**Caenorhabditis elegans Serine/threonine-protein phosphatase 2A regulatory subunit sur-6 (sur-6) [G5EDR3]**

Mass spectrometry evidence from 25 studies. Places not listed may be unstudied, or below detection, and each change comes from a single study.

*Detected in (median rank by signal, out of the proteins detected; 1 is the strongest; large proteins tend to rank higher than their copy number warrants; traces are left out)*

* young adult	no. 1100 of 5200 (2 studies, 980 to 1100)
* embryo	no. 730 of 1900 (1 study)
* L4 larva	no. 1300 of 6000 (1 study)
* whole animal	no. 1400 of 4700 (4 studies, 980 to 1800)
* dauer larva	no. 1300 of 3100 (1 study)
* whole body	no. 1700 of 5100 (8 studies, middle half 1400 to 2000)
* larva	no. 1600 of 3300 (1 study)
* whole organism	no. 2100 of 4100 (6 studies, 1400 to 2300)
* gravid adult	no. 2100 of 3400 (1 study)

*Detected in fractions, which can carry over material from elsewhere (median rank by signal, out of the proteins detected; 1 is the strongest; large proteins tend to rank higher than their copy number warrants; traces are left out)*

* whole-animal lysate, soluble fraction	no. 970 of 4000 (1 study)
* L4 larva, mitochondria	no. 1400 of 5900 (1 study)

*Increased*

* insoluble fraction of lysate from non-synchronized hsp-17 deletion Caenorhabditis elegans heated at 37 °C; added Sip1 vs no added chaperone: 1.9× (n=4)

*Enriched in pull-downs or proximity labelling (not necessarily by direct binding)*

* GFP-Trap pull-downs from Caenorhabditis elegans; GCN-1 pull-down vs N2 control: quantified only in GCN-1 IP (n=3)